== Inositol 1,4,5-trisphosphate receptor-interacting protein-like 1 (Itpripl1) in Mus musculus [A2ASA8] ==

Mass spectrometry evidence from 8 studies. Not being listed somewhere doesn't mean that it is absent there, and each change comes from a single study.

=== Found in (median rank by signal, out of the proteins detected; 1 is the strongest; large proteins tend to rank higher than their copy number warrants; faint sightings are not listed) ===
• microglia; rank 5200 of 7800 (2 studies, 4100 to 6200)

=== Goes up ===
• Myc knockout vs control — splenic follicular B cells from mice, sorted and activated in culture with anti-IgM and IL-4 for 24 h — 1.9x (n=3)
• CD3/CD28 stimulation for 48 h vs not stimulated, Foxk1 knockout — CD8+ T cells from wild-type mice — 2x (n=4)
• HCC recurrence vs no recurrence — distant normal liver tissue of mice with hepatocellular carcinoma — 16x (n=7)
• pathogenic Th2 (TSLP + anti-GITR) vs classical Th2 polarisation, in HDAC1 knockout cells — in vitro polarised CD4+ T cells from spleen and lymph nodes of mice — 1.4x (n=4)

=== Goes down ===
• 6-AN/Cys@ZIF-8 (24 h) vs untreated — mouse Hepa1-6 hepatoma cells — quantified only in control (n=4)
• APP NL-G-F knock-in vs wild type, 12 months old — CD11b-positive microglia isolated from cerebrum of mice — 2.4x (n=3)

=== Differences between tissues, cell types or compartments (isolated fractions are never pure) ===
• MoVes vs small EVs — extracellular vesicles from mouse 4T1 breast cancer cells — 11x higher (n=3)